actc1b (Actin alpha cardiac muscle 1b) in Danio rerio

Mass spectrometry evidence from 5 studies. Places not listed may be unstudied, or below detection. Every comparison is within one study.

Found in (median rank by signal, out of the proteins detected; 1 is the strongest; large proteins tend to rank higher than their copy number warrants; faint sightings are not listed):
* larval trunk; #3 of 5700 (1 study)
* larva; #9 of 1300 (1 study)
* endothelial cells; #40 of 2000 (1 study)
* eye; #810 of 1700 (2 studies, 49 to 1600)